# YLR118C (Acyl-protein thioesterase 1), Saccharomyces cerevisiae

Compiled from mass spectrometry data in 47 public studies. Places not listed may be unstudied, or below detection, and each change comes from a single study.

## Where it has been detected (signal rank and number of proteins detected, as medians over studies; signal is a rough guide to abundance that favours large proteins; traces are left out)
colonies; no. 1400 of 2500 (1 study)
meiotic cells; no. 1400 of 2600 (1 study)
cultured cells; no. 1600 of 3400 (43 studies, middle half 1100 to 1900)

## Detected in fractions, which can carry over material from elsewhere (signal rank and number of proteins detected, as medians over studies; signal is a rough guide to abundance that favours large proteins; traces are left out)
cultured cells, nucleus; no. 440 of 3300 (1 study)

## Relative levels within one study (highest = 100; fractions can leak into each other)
fractions of cultured cells: 1,000 g pellet 100, 3,000 g pellet 91, cytosol 65, 6,000 g pellet 20, down to 12,000 g pellet 13

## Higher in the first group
Saccharomyces cerevisiae P1 strain colonies grown 4 days on GMA medium | whi2 deletion vs wild type | 1.7x (n=3)
Saccharomyces cerevisiae P1 strain colonies grown 4 days on GMA medium | psr1 psr2 double deletion vs wild type | 1.9x (n=3)
clarified lysate of Saccharomyces cerevisiae BY4742 cells from log-phase culture | desiccated and rehydrated soluble fraction vs total lysate | 1.7x (n=3)

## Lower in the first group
mitochondria isolated from Saccharomyces cerevisiae YPH499 cells | Sam37 S194E,S199E,T201E phosphomimetic mutant vs wild type, both at 37 °C | 2x (n=4)